mtTFB2 (Dimethyladenosine transferase 2, mitochondrial), Drosophila melanogaster

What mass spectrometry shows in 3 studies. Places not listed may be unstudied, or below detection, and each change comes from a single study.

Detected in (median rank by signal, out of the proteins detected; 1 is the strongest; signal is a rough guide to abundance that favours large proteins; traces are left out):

• embryo | no. 1100 of 1600 (1 study)
• prepupa | no. 4600 of 6900 (1 study)

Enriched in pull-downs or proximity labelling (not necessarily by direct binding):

• formaldehyde crosslinked vs non-crosslinked [oligo-dT polyA+ RNA pull-downs from Drosophila S2 cells]: quantified only in FA (n=3)